## BMAL1 chromatin immunoprecipitation versus IgG control in mouse lung at ZT7

Lungs from C57BL/6N mice were collected at ZT7, in the middle of the light phase when CLOCK/BMAL1 binding is high. The tissue was crosslinked with formaldehyde, and sheared nuclear chromatin was immunoprecipitated with an anti-BMAL1 antibody or with non-specific IgG. BMAL1 heterodimerizes with CLOCK to activate circadian target genes.

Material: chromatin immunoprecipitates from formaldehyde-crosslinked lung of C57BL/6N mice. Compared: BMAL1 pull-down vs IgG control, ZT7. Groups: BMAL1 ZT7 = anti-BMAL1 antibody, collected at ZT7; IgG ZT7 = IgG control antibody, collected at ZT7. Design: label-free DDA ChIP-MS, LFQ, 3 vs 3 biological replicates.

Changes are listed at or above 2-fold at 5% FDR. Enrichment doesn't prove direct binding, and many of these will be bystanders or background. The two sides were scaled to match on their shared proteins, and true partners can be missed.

Of 1994 proteins tested, 121 were enriched.

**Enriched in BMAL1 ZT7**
  Jcad, Junctional cadherin 5-associated protein; 11x, 3/3 agree
  Ppfia1, Ppfia1 protein; 10x, 3/3 agree
  Ncoa5, Nuclear receptor coactivator 5; 9.1x, 3/3 agree
  Dnmt1, DNA (cytosine-5)-methyltransferase 1; 9.1x, 2/2 agree
  Srbd1, S1 RNA-binding domain-containing protein 1; 6.6x, 3/3 agree
  Nono, Non-POU domain-containing octamer-binding protein; 6.5x, 3/3 agree
  Pbrm1, Protein polybromo-1; 5.8x, 2/2 agree
  Sfpq, Splicing factor, proline- and glutamine-rich; 5.7x, 3/3 agree
  Eif3l, Eukaryotic translation initiation factor 3 subunit L; 5.7x, 2/2 agree
  Pspc1, Paraspeckle component 1; 5.4x, 3/3 agree
  Znf326, DBIRD complex subunit ZNF326; 5.4x, 3/3 agree
  Skt, Sickle tail protein; 5.3x, 3/3 agree
  Nars1, Asparagine--tRNA ligase, cytoplasmic; 5.2x, 2/2 agree
  Rbm14, RNA-binding protein 14; 5x, 3/3 agree
  Mfap5, Microfibrillar-associated protein 5; 4.8x, 3/3 agree
  Ppfibp1, Liprin-beta-1; 4.8x, 3/3 agree
  Ddx18, ATP-dependent RNA helicase DDX18; 4.4x, 2/2 agree
  Pkp2, Plakophilin-2; 4.1x, 3/3 agree
  Ppl, Periplakin; 4.1x, 3/3 agree
  Dazap1, DAZ-associated protein 1; 4x, 3/3 agree
  Gpx3, Glutathione peroxidase 3; 3.6x, 3/3 agree
  Esam, Endothelial cell-selective adhesion molecule; 3.5x, 3/3 agree
  Phip, PH-interacting protein; 3.4x, 2/2 agree
  Rai14, Ankycorbin; 3.3x, 3/3 agree
  Yars1, Tyrosine--tRNA ligase, cytoplasmic; 3.3x, 3/3 agree
  Matr3, Matrin-3; 3.1x, 3/3 agree
  Myzap, Myocardial zonula adherens protein; 3x, 3/3 agree
  Raver1, Ribonucleoprotein PTB-binding 1; 3x, 3/3 agree
  Hmga1, High mobility group protein HMG-I/HMG-Y; 2.8x, 3/3 agree
  Mrc1, Macrophage mannose receptor 1; 2.8x, 2/2 agree
  Utp18, U3 small nucleolar RNA-associated protein 18 homolog; 2.8x, 3/3 agree
  Arhgef7, Rho guanine nucleotide exchange factor 7; 2.7x, 3/3 agree
  Csnk1e, Casein kinase I isoform epsilon; 2.6x, 2/2 agree
  Thbs1, Thrombospondin-1; 2.6x, 3/3 agree
  P01646, Ig kappa chain V-V region HP 123E6; 2.6x, 3/3 agree
  Fubp3, Far upstream element (FUSE) binding protein 3; 2.6x, 3/3 agree
  Magi3, Membrane-associated guanylate kinase, WW and PDZ domain-containing protein 3; 2.5x, 3/3 agree
  Ylpm1, YLP motif-containing protein 1; 2.5x, 3/3 agree
  Ptbp3, Polypyrimidine tract-binding protein 3; 2.5x, 3/3 agree
  Hnrnpm, Heterogeneous nuclear ribonucleoprotein M; 2.5x, 3/3 agree
  Afdn, Afadin; 2.5x, 3/3 agree
  Jup, Junction plakoglobin; 2.5x, 3/3 agree
  Sf1, Splicing factor 1; 2.5x, 3/3 agree
  Xrn2, 5'-3' exoribonuclease 2; 2.5x, 3/3 agree
  Ahctf1, Protein ELYS; 2.5x, 2/2 agree
  Srp72, Signal recognition particle subunit SRP72; 2.4x, 3/3 agree
  Lmo7, LIM domain only 7; 2.4x, 3/3 agree
  Ewsr1, RNA-binding protein EWS; 2.4x, 3/3 agree
  Coq8a, Atypical kinase COQ8A, mitochondrial; 2.4x, 3/3 agree
  Gprc5a, Retinoic acid-induced protein 3; 2.4x, 3/3 agree
  Sarg, Specifically androgen-regulated gene protein; 2.4x, 2/2 agree
  Ahnak, AHNAK nucleoprotein; 2.4x, 3/3 agree
  Gbe1, 1,4-alpha-glucan-branching enzyme; 2.3x, 2/2 agree
  Farp1, FERM, ARHGEF and pleckstrin domain-containing protein 1; 2.3x, 3/3 agree
  Hnrnpul1, Heterogeneous nuclear ribonucleoprotein U-like protein 1; 2.3x, 3/3 agree
  Pak4, Serine/threonine-protein kinase PAK 4; 2.2x, 3/3 agree
  Hnrnph2, Heterogeneous nuclear ribonucleoprotein H2; 2.2x, 3/3 agree
  Tjp1, Zona occludens protein 1; 2.2x, 3/3 agree
  Ctnnd1, Catenin delta-1; 2.2x, 3/3 agree
  Ddx17, Probable ATP-dependent RNA helicase DDX17; 2.2x, 3/3 agree
  Edf1, Endothelial differentiation-related factor 1; 2.2x, 3/3 agree
  Fbn1, Fibrillin-1; 2.2x, 3/3 agree
  Myef2, Myelin expression factor 2; 2.2x, 3/3 agree
  Hnrnpa0, Heterogeneous nuclear ribonucleoprotein A0; 2.1x, 3/3 agree
  Limch1, LIM and calponin homology domains-containing protein 1; 2.1x, 3/3 agree
  Scaf8, SR-related and CTD-associated factor 8; 2.1x, 3/3 agree
  Cnn3, Calponin-3; 2.1x, 2/2 agree
  Ctnna1, Catenin alpha-1; 2.1x, 3/3 agree
  Celf1, CUGBP Elav-like family member 1; 2.1x, 3/3 agree
  Xdh, Xanthine dehydrogenase/oxidase; 2.1x, 3/3 agree
  Hnrnpa1, Heterogeneous nuclear ribonucleoprotein A1; 2x, 3/3 agree
  Zfr, Zinc finger RNA-binding protein; 2x, 3/3 agree
  Zfp37, Zinc finger protein 37; 2x, 3/3 agree
  Ddx5, Probable ATP-dependent RNA helicase DDX5; 2x, 3/3 agree
  Wwp1, NEDD4-like E3 ubiquitin-protein ligase WWP1; 2x, 2/2 agree

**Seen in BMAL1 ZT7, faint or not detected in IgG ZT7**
  Bmal1, Basic helix-loop-helix ARNT-like protein 1; 3/3 replicates
  Phldb2, Pleckstrin homology-like domain family B member 2; 3/3 replicates
  Clock, Circadian locomoter output cycles protein kaput; 3/3 replicates
  Erc1, ELKS/Rab6-interacting/CAST family member 1; 3/3 replicates
  Atp5f1e, ATP synthase F(1) complex subunit epsilon, mitochondrial; 3/3 replicates
  Anp32b, Acidic leucine-rich nuclear phosphoprotein 32 family member B; 3/3 replicates
  Anpep, Aminopeptidase N; 3/3 replicates
  Znf740, Zinc finger protein 740; 3/3 replicates
  Ndufa4, Cytochrome c oxidase subunit NDUFA4; 3/3 replicates
  Amotl1, Angiomotin-like protein 1; 3/3 replicates
  Ighv5-17, Immunoglobulin heavy variable 5-17; 3/3 replicates
  Igkv4-55, Ig kappa chain V-VI region NQ2-6.1; 3/3 replicates
  Washc2, WASH complex subunit 2; 3/3 replicates
  Ube2d2/Ube2d3, Ubiquitin-conjugating enzyme E2 D2; 3/3 replicates
  Ighv1-81, Immunoglobulin heavy variable 1-81; 3/3 replicates
  Npas2, Neuronal PAS domain-containing protein 2; 3/3 replicates
  Rbm27, RNA-binding protein 27; 3/3 replicates
  Cxadr, Coxsackievirus and adenovirus receptor homolog; 3/3 replicates
  Epn2, Epsin-2; 3/3 replicates
  Cops2, COP9 signalosome complex subunit 2; 3/3 replicates
  Skp1, S-phase kinase-associated protein 1; 3/3 replicates
  Aqr, RNA helicase aquarius; 3/3 replicates
  Snx5, Sorting nexin-5; 3/3 replicates
  Prkcd, Protein kinase C delta type; 3/3 replicates
  Fkbp15, FK506-binding protein 15; 3/3 replicates
  Get3, ATPase GET3; 3/3 replicates
  Erbin, Erbin; 3/3 replicates
  Rbm4, RNA-binding protein 4; 3/3 replicates
  Cstf3, Cleavage stimulation factor subunit 3; 3/3 replicates
  Vps29, Vacuolar protein sorting-associated protein 29; 3/3 replicates
  Iglc3/Iglc2, Ig lambda-3 chain C region; 3/3 replicates
  Ighv4-1, Ig heavy chain V region 441; 3/3 replicates
  Pard3, Partitioning defective 3 homolog; 3/3 replicates
  Ndufb9, NADH dehydrogenase [ubiquinone] 1 beta subcomplex subunit 9; 3/3 replicates
  Tp53bp2, Apoptosis-stimulating of p53 protein 2; 3/3 replicates
  Zhx2, Zinc fingers and homeoboxes protein 2; 3/3 replicates
  Unc45a, Protein unc-45 homolog A; 3/3 replicates
  Rbm26, RNA-binding protein 26; 3/3 replicates
  Exosc9, Exosome complex component RRP45; 3/3 replicates
  Srsf9, Serine/arginine-rich splicing factor 9; 3/3 replicates
  Rbpj, Recombining binding protein suppressor of hairless; 3/3 replicates
  Qdpr, Dihydropteridine reductase; 3/3 replicates
  Cux1, Protein CASP; 3/3 replicates
  Fam136a, Protein FAM136A; 3/3 replicates
  Aars1, Alanine--tRNA ligase, cytoplasmic; 3/3 replicates
  Cpt1a, Carnitine O-palmitoyltransferase 1, liver isoform; 3/3 replicates

BMAL1 and CLOCK were detected in the BMAL1 pull-downs but not in the IgG control. Casein kinase 1 epsilon, a kinase that regulates the clock feedback loop, was enriched, as were chromatin regulators such as DNMT1, PBRM1 and PHIP. Paraspeckle proteins (NONO, SFPQ, PSPC1, RBM14) feature prominently.